== EIF4A2, RNA helicase in Sus scrofa ==

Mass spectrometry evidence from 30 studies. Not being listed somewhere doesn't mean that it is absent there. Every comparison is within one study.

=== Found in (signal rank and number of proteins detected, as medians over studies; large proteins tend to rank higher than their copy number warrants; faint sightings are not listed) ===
• pituitary gland  rank 310 of 6400 (1 study)
• bladder urothelium  rank 93 of 490 (1 study)
• duodenum  rank 270 of 3500 (1 study)
• artery  rank 210 of 2100 (1 study)
• kidney  rank 280 of 3300 (1 study)
• distal colon  rank 300 of 3200 (1 study)
• cerebral cortex  rank 360 of 4600 (1 study)
• ileum  rank 310 of 3300 (1 study)
• left atrium  rank 410 of 5200 (1 study)
• jejunum  rank 370 of 3500 (1 study)
• stomach pylorus  rank 340 of 3000 (1 study)
• pancreas  rank 520 of 6500 (2 studies, 270 to 770)
• right atrium  rank 500 of 5200 (1 study)
• right ventricle  rank 530 of 5000 (1 study)
• stomach fundus  rank 370 of 2400 (1 study)
• cecum  rank 470 of 3500 (1 study)
• left ventricle  rank 570 of 5000 (1 study)
• skeletal muscle  rank 380 of 1900 (2 studies, 280 to 490)
• lung  rank 600 of 4600 (1 study)
• heart  rank 440 of 2400 (1 study)
• proximal colon  rank 550 of 3500 (1 study)
• lung lower lobe  rank 530 of 3200 (1 study)
• endometrium  rank 680 of 5100 (1 study)
• lung upper lobe  rank 580 of 2900 (1 study)
• jejunum  rank 390 of 1300 (1 study)
• caudate nucleus  rank 770 of 5100 (1 study)
• airway leukocytes  rank 540 of 2400 (1 study)
• fermented sausage (Sus scrofa with Lactococcus lactis)  rank 490 of 1900 (1 study)
• articular cartilage  rank 260 of 520 (1 study)
• jejunum (Sus scrofa domesticus with Porcine epidemic diarrhea virus)  rank 410 of 1300 (1 study)
• peripheral blood mononuclear cells  rank 630 of 2800 (1 study)
• liver  rank 760 of 3700 (2 studies, 520 to 1000)
• breast  rank 590 of 2200 (1 study)
• lung  rank 830 of 4200 (2 studies, 410 to 1200)
• heart left ventricle  rank 690 of 2400 (2 studies, 480 to 890)
• skeletal muscle  rank 400 of 780 (1 study)
• pancreatic ductal organoids  rank 1700 of 8300 (1 study)
• granulosa cells  rank 1300 of 3700 (2 studies, 830 to 1700)
• anterior pituitary cells  rank 2600 of 6400 (1 study)

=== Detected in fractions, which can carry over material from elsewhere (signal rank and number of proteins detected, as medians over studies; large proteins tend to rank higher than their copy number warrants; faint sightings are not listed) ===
• artery, decellularized extracellular matrix  rank 150 of 2400 (1 study)
• breast, decellularized extracellular matrix  rank 340 of 1300 (1 study)
• kidney, cytosol  rank 380 of 1600 (1 study)
• liver, cytosol  rank 370 of 1300 (1 study)